# LONP1 – Lon protease homolog, mitochondrial in Homo sapiens (entries 1 to 281 of 1125)

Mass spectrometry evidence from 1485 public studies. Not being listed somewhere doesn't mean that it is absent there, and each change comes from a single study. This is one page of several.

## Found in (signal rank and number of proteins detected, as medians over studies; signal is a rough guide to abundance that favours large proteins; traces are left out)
prostate tumor orthograft (Homo sapiens with Mus musculus)  #44 of 3000 (1 study)
KMS-34 cells  #61 of 4700 (1 study)
NCI-H929 cells  #93 of 8500 (1 study)
proximal tubular epithelial cells  #89 of 6400 (1 study)
H4 cells  #93 of 5100 (1 study)
adrenal medulla  #66 of 2400 (1 study)
UPMM2 cells  #78 of 3000 (1 study)
THP-1 macrophages (Homo sapiens with Vaccinia virus)  #130 of 7200 (1 study)
adrenal gland  #120 of 6300 (3 studies, 110 to 260)
UPMM3 cells  #96 of 3200 (1 study)
K029A cells  #150 of 6600 (1 study)
LS180 cells  #200 of 11000 (1 study)
kidney tubulointerstitium  #160 of 6800 (1 study)
COR-L24 cells  #180 of 8500 (1 study)
TEX cells  #170 of 6800 (1 study)
retinal pigment epithelium  #180 of 7100 (1 study)
RPMI-8226 cells  #150 of 4900 (3 studies, 150 to 520)
UPMD2 cells  #130 of 3200 (1 study)
OMM2.3 cells  #130 of 3300 (1 study)
TT cells  #210 of 8100 (1 study)
cervical squamous cell carcinoma cells  #180 of 6300 (1 study)
SF188 cells  #120 of 2800 (1 study)
KM12L4a cells  #180 of 5600 (1 study)
Huh7 cells (Homo sapiens with SARS coronavirus)  #190 of 6500 (1 study)
NCI-H660 cells  #240 of 9500 (1 study)
fibroblasts (Homo sapiens with human cytomegalovirus)  #210 of 6600 (1 study)
Hep3B2.1-7 cells  #220 of 6600 (1 study)
SW480 and SW620 cells  #160 of 3700 (1 study)
low-grade serous ovarian carcinoma cell lines  #200 of 5500 (1 study)
cancer cell lines  #240 of 6900 (2 studies, 160 to 320)
granulosa cells  #180 of 4000 (4 studies, 75 to 620)
1411H cells  #140 of 2100 (1 study)
92-1 cells  #170 of 2900 (1 study)
MKN45 cells  #150 of 2400 (1 study)
myospheres  #160 of 2500 (1 study)
NALM-6 cells  #280 of 8100 (1 study)
PNT1A cells  #230 of 5300 (1 study)
ovarian clear cell carcinoma cells  #250 of 6100 (1 study)
RH36 cells  #210 of 4300 (1 study)
SK-MEL-28 cells  #270 of 7000 (2 studies, 210 to 340)
U1 cells (Homo sapiens with Human immunodeficiency virus 1)  #260 of 6400 (1 study)
acute myeloid leukemia cells  #220 of 4300 (1 study)
OV231 cells  #280 of 7200 (1 study)
LNCaP cells  #240 of 5000 (8 studies, middle half 170 to 370)
Huh7 cells (Homo sapiens with MERS coronavirus)  #280 of 6900 (1 study)
A549 cells (Homo sapiens with Human adenovirus C serotype 5)  #260 of 5600 (1 study)
paraganglioma  #200 of 3500 (1 study)
PC-3 cells  #260 of 5800 (10 studies, middle half 200 to 400)
HLE-B3 cells  #240 of 4600 (1 study)
kidney cortex  #240 of 4600 (2 studies, 210 to 270)
RC-K8 cells  #310 of 7800 (1 study)
naive pluripotent stem cells  #230 of 4300 (1 study)
GSC456 glioblastoma stem cells  #300 of 7000 (1 study)
MDA-MB-435 cells  #160 of 2000 (1 study)
MKL-1 cells (Homo sapiens with Merkel cell polyomavirus)  #230 of 3900 (1 study)
GP2d cells  #290 of 6200 (1 study)
451Lu cells  #230 of 4000 (1 study)
HBLAK cells  #180 of 2400 (1 study)
JeKo-1 cells  #280 of 5500 (1 study)
astrocytes (Homo sapiens with Human immunodeficiency virus 1 with Severe acute respiratory syndrome coronavirus 2)  #280 of 5600 (1 study)
bladder cancer cell lines  #270 of 4900 (1 study)
293T cells (Homo sapiens with Severe acute respiratory syndrome coronavirus 2)  #340 of 7600 (1 study)
HepAD38 cells  #260 of 4400 (1 study)
WaGa cells (Homo sapiens with Merkel cell polyomavirus)  #250 of 4200 (1 study)
MEG-01 cells  #340 of 7300 (2 studies, 270 to 400)
liver spheroids  #240 of 3700 (2 studies, 180 to 300)
BT-549 cells  #300 of 5900 (4 studies, 220 to 350)
cultured breast cell line  #340 of 6900 (1 study)
SK-N-BE(2) cells (Homo sapiens with Human alphaherpesvirus 3)  #320 of 5600 (1 study)
U-87 MG cells  #300 of 5200 (4 studies, 220 to 600)
HFFF-TERT fibroblasts (Homo sapiens with Human betaherpesvirus 5)  #360 of 7000 (2 studies, 280 to 440)
astrocytes (Homo sapiens with Severe acute respiratory syndrome coronavirus 2)  #320 of 5600 (1 study)
occipital artery  #280 of 4200 (1 study)
AMO-1 cells  #270 of 3900 (2 studies, 250 to 300)
1BR3-hTERT cells  #380 of 7400 (1 study)
Ewing sarcoma xenograft tumors (Homo sapiens with Mus musculus)  #330 of 5600 (1 study)
lymphoblastoid cells  #260 of 3600 (2 studies, 190 to 330)
giant cell tumor of bone cells  #370 of 7000 (1 study)
ML-2 cells  #340 of 5800 (1 study)
HMy2.C1R cells  #400 of 7700 (1 study)
patient-derived glioblastoma cells  #290 of 4100 (1 study)
kidney tubular epithelial cells  #440 of 9200 (1 study)
osteosarcoma cells  #380 of 7100 (1 study)
valve interstitial cells  #400 of 7600 (1 study)
OCI-Ly1 cells  #410 of 7900 (1 study)
SK-MEL-2 cells  #370 of 6600 (1 study)
MM6 cells  #360 of 5900 (1 study)
PLB-985 cells  #360 of 5900 (1 study)
UT-7 cells  #360 of 5900 (1 study)
KM12 cells  #360 of 5500 (2 studies, 150 to 560)
left ventricle  #340 of 5000 (5 studies, 240 to 710)
KM12C cells  #400 of 6800 (1 study)
Mono-Mac-6 cells  #370 of 6000 (1 study)
A549 cells (Homo sapiens with Simian adenovirus Y25 with Severe acute respiratory syndrome coronavirus 2)  #390 of 6400 (1 study)
PL-21 cells  #370 of 5700 (1 study)
SaOS-2 cells  #410 of 7000 (1 study)
right atrium  #350 of 5200 (2 studies, 290 to 420)
MOLT-4 cells  #370 of 5600 (2 studies, 310 to 430)
peripheral blood AML blasts  #370 of 5500 (1 study)
A549-hACE2 cells  #410 of 6700 (1 study)
intestinal epithelial cell monolayers  #370 of 5500 (1 study)
KYSE-270 cells  #460 of 8300 (1 study)
MDA-MB-468 cells  #380 of 5600 (5 studies, 330 to 830)
iPSC-derived neural cells  #460 of 8300 (1 study)
entorhinal cortex  #350 of 4800 (1 study)
Ishikawa cells  #370 of 5400 (2 studies, 280 to 470)
MV4-11 cells  #410 of 6300 (6 studies, 250 to 960)
peripheral blood leukemia cells  #390 of 5600 (3 studies, 360 to 510)
bone marrow plasma cells  #360 of 4900 (2 studies, 190 to 540)
differentiated neural progenitor cells  #400 of 5900 (1 study)
C3A cells  #310 of 3400 (1 study)
A549-hACE2 cells (Homo sapiens with Severe acute respiratory syndrome coronavirus 2)  #430 of 6700 (1 study)
U937 cells  #390 of 5400 (6 studies, 220 to 820)
cultured cancer cells  #480 of 8300 (1 study)
temporal artery  #340 of 4200 (1 study)
induced hepatocytes  #410 of 5900 (1 study)
BT12 cells  #260 of 2400 (1 study)
HFFF2 cells (Homo sapiens with Human betaherpesvirus 5)  #440 of 6800 (1 study)
SIG-M5 cells  #410 of 5800 (1 study)
PeTa cells  #330 of 3700 (1 study)
lymphoma cell lines  #530 of 9100 (1 study)
SK-N-BE(2) cells  #450 of 6600 (2 studies, 260 to 630)
D283 Med cells  #540 of 9600 (1 study)
Kasumi-1 cells  #370 of 4500 (3 studies, 330 to 450)
low-grade serous ovarian cancer cells  #330 of 3400 (1 study)
Flp-In T-REx 293 cells  #520 of 8300 (1 study)
pancreatic neuroendocrine neoplasm  #480 of 7000 (1 study)
OCI-AML5 cells  #440 of 5900 (1 study)
22Rv1 cells  #410 of 5100 (9 studies, middle half 280 to 520)
metastatic tumor  #260 of 2100 (1 study)
enteroids  #460 of 6300 (1 study)
T2 cells  #400 of 4700 (1 study)
skin tumor  #470 of 6500 (1 study)
CA1 region of hippocampus  #420 of 5300 (1 study)
left atrium  #420 of 5300 (1 study)
HL-60 cells  #400 of 4600 (6 studies, 100 to 2000)
KCNR cells  #550 of 8700 (1 study)
AML blasts  #440 of 5800 (2 studies, 390 to 500)
HCCLM3 cells  #450 of 5800 (1 study)
NCH82 cells  #300 of 2600 (1 study)
SW1463 cells  #550 of 8600 (1 study)
Ewing sarcoma cells  #510 of 7300 (1 study)
PSN1 cells  #560 of 8900 (1 study)
SNU-C5 cells (Homo sapiens with Escherichia coli)  #570 of 9100 (1 study)
tumor  #470 of 6200 (1 study)
KBM-7 cells  #530 of 7500 (1 study)
MKN cells  #290 of 2200 (1 study)
Huh7 cells (Homo sapiens with Severe acute respiratory syndrome coronavirus 2)  #470 of 5900 (2 studies, 220 to 710)
SNU-423 cells  #500 of 6600 (1 study)
SNU-C5 cells  #550 of 8000 (1 study)
THP-1 cells (Homo sapiens with Semliki Forest virus)  #430 of 4900 (1 study)
MDA-MB-231-LM2 cells  #460 of 5600 (1 study)
heart left ventricle  #350 of 3100 (5 studies, 290 to 770)
MEL202 R625G-DEG cells  #560 of 7900 (1 study)
Mast97 cells  #590 of 8700 (1 study)
urothelial tumoroids  #390 of 3800 (1 study)
VM-Cub-1 cells  #310 of 2400 (1 study)
EOL-1 cells  #480 of 5900 (1 study)
SK-N-SH cells  #370 of 3300 (1 study)
LS1034 cells  #560 of 7900 (1 study)
MAST109 cells  #600 of 8700 (1 study)
right ventricle myocardium  #330 of 2600 (1 study)
THP-1 macrophages  #410 of 4000 (10 studies, middle half 300 to 480)
OCI-AML3 cells  #420 of 4300 (3 studies, 330 to 650)
gastric cancer cell lines  #560 of 7500 (1 study)
urothelial tumor cells  #400 of 3700 (1 study)
hippocampal graft (Homo sapiens with Mus musculus)  #570 of 7600 (1 study)
tumor-associated macrophages  #440 of 4700 (2 studies, 390 to 500)
pancreatic cancer cells  #520 of 6300 (3 studies, 41 to 2100)
Hs 578T cells  #490 of 5600 (2 studies, 200 to 780)
MIA PaCa-2 cells  #470 of 5100 (13 studies, middle half 300 to 760)
iPSC-derived podocytes  #380 of 3400 (1 study)
mammary epithelial and breast cancer cell lines  #430 of 4300 (1 study)
293T cells  #490 of 5400 (2 studies, 310 to 660)
MNT-1 cells  #510 of 5800 (2 studies, 120 to 890)
organotypic epidermis  #550 of 6700 (1 study)
SU.86.86 cells  #590 of 7900 (1 study)
iPSC-derived cardiac cells  #550 of 6800 (1 study)
endothelial cells  #440 of 4300 (1 study)
1321N1 cells  #700 of 11000 (1 study)
CD34+ hematopoietic stem/progenitor cells  #570 of 7000 (1 study)
colon organoids  #500 of 5400 (2 studies, 470 to 530)
A2780 cells  #530 of 6100 (4 studies, 150 to 730)
ME-1 cells  #520 of 5800 (1 study)
epithelial cells  #360 of 2900 (1 study)
N/TERT-1 keratinocytes  #570 of 6900 (1 study)
oocytes  #300 of 1900 (1 study)
iris  #360 of 2800 (1 study)
LS174T cells  #470 of 4700 (2 studies, 440 to 500)
renal proximal tubular epithelial cells  #600 of 7500 (1 study)
SKOV3-IP1 cells  #550 of 6300 (1 study)
PC-3 and PC-3M cells  #360 of 2600 (1 study)
CHLA-266 cells  #360 of 2700 (1 study)
iPS cells  #400 of 3400 (5 studies, 350 to 1300)
K562 cells  #540 of 5900 (24 studies, middle half 310 to 750)
OCI-AML2 cells  #510 of 5200 (2 studies, 370 to 640)
urothelial cells (Homo sapiens with BK polyomavirus)  #610 of 7500 (1 study)
Caco-2 cells (Homo sapiens with Severe acute respiratory syndrome coronavirus 2)  #500 of 5100 (4 studies, 380 to 620)
iPSC-derived macrophages  #480 of 4500 (4 studies, 330 to 1200)
OECM-1 cells  #580 of 6700 (1 study)
kidney  #390 of 3100 (8 studies, middle half 300 to 540)
A375 cells  #530 of 5600 (16 studies, middle half 410 to 670)
PEO1 cells  #560 of 6300 (1 study)
NUGC cells  #340 of 2200 (1 study)
NCM460 cells  #260 of 1300 (1 study)
breast cell lines  #350 of 2300 (1 study)
UMRC-2 cells  #350 of 2400 (1 study)
DKFZ-BT66 cells  #540 of 5700 (1 study)
renal proximal tubular epithelial cells (Homo sapiens with BK polyomavirus)  #620 of 7500 (1 study)
RKO cells  #540 of 5600 (8 studies, middle half 460 to 710)
hepatic stellate cells  #580 of 6400 (1 study)
pericytes  #580 of 6500 (1 study)
MM.1S cells  #540 of 5600 (8 studies, middle half 450 to 650)
HCT116 cells  #530 of 5300 (33 studies, middle half 400 to 660)
SK-N-SH cells (Homo sapiens with West Nile virus)  #410 of 3200 (1 study)
RMG-1 cells  #370 of 2500 (1 study)
pancreas  #490 of 4500 (5 studies, 340 to 960)
ovarian carcinoma  #480 of 4400 (1 study)
THP-1 cells  #480 of 4400 (20 studies, middle half 410 to 650)
cortical organoids  #510 of 4900 (4 studies, 240 to 910)
RCC4 cells  #580 of 6300 (1 study)
HK-2 cells  #500 of 4600 (2 studies)
Huh1 cells  #560 of 5900 (2 studies, 200 to 930)
prostate cancer organoids  #620 of 7100 (1 study)
T-ALL cells  #510 of 4800 (2 studies, 460 to 570)
KG-1a cells  #570 of 6000 (1 study)
urothelial cells  #640 of 7500 (1 study)
mammary xenograft tumor (Homo sapiens with Mus musculus)  #670 of 8100 (1 study)
pericytes (Homo sapiens with Severe acute respiratory syndrome coronavirus 2)  #600 of 6500 (1 study)
hepatocytes  #450 of 3500 (7 studies, 360 to 770)
A673 cells  #580 of 5900 (2 studies, 250 to 900)
Ramos cells  #500 of 4500 (5 studies, 280 to 850)
SK-N-SH cells (Homo sapiens with Japanese encephalitis virus)  #420 of 3200 (1 study)
pericytes (Homo sapiens with Human immunodeficiency virus 1 with Severe acute respiratory syndrome coronavirus 2)  #610 of 6500 (1 study)
left ventricle myocardium  #400 of 2700 (2 studies, 300 to 490)
Huh7 cells  #630 of 7000 (12 studies, middle half 590 to 730)
luminal progenitor cells  #580 of 5800 (1 study)
H4 neuroglioma cells  #450 of 3500 (1 study)
MCF7 and T47D cells  #660 of 7400 (1 study)
A1847 cells  #510 of 4400 (1 study)
iPSC-derived cardiomyocytes  #600 of 6000 (7 studies, 300 to 960)
midbrain organoids  #510 of 4400 (2 studies, 370 to 650)
SCC13 cells  #510 of 4400 (1 study)
C-28/I2 cells  #480 of 3800 (1 study)
testis  #480 of 3900 (2 studies, 340 to 630)
HMC3 cells  #700 of 8100 (2 studies, 680 to 720)
bone marrow mesenchymal progenitor cells  #460 of 3500 (1 study)
JJN-3 cells  #720 of 8400 (1 study)
NCI-H2030 cells  #590 of 5600 (2 studies, 430 to 740)
2102Ep cells  #440 of 3200 (1 study)
CD34+ bone marrow cells  #500 of 4100 (1 study)
Merkel cell carcinoma xenograft tumor (Homo sapiens with Mus musculus)  #820 of 11000 (1 study)
NUGC-4 cells  #380 of 2300 (1 study)
MCF7-TR cells  #440 of 3100 (1 study)
SUM159PT cells  #590 of 5600 (6 studies, 390 to 1400)
pheochromocytoma cells  #480 of 3600 (1 study)
Expi293F cells  #460 of 3400 (1 study)
craniopharyngioma  #480 of 3600 (1 study)
brain organoids (Homo sapiens with Oropouche virus)  #580 of 5200 (1 study)
HFF cells infected with parasites (Toxoplasma gondii with Homo sapiens)  #510 of 4000 (1 study)
induced pluripotent stem cells  #670 of 7000 (20 studies, middle half 510 to 810)
NB1 cells  #740 of 8300 (2 studies, 290 to 1200)
HFFF-TERT fibroblasts  #680 of 6900 (2 studies, 590 to 760)
NCI-H292 cells  #370 of 2000 (1 study)
OSU-CLL cells  #240 of 840 (1 study)
HFFF-TERT fibroblasts (Homo sapiens with Vaccinia virus)  #690 of 6900 (2 studies, 580 to 800)
iPSC-derived retinal pigment epithelium  #730 of 7600 (1 study)
SH-SY5Y cells  #710 of 7100 (15 studies, middle half 390 to 900)
prefrontal cortex  #590 of 5000 (2 studies, 380 to 800)
SW480 cells  #670 of 6500 (9 studies, middle half 550 to 890)
iPSC-derived myoblasts  #640 of 5700 (1 study)
Calu-3 cells  #720 of 7400 (2 studies, 330 to 1100)
podocytes  #430 of 2700 (2 studies, 400 to 470)
CD4+CCR6+ T cells  #600 of 5000 (1 study)
osteoblasts  #710 of 7100 (1 study)
CD4+ CAR-T cells  #610 of 5100 (1 study)
SK-OV-3 cells  #560 of 4400 (4 studies, 100 to 1400)
BT-474 cells  #650 of 5800 (4 studies, 280 to 1000)
A549 cells (Homo sapiens with Influenza A virus)  #710 of 7100 (4 studies, 400 to 1300)
DKFZ-BT40 cells  #640 of 5600 (1 study)
monocyte-derived macrophages  #530 of 3900 (10 studies, middle half 400 to 670)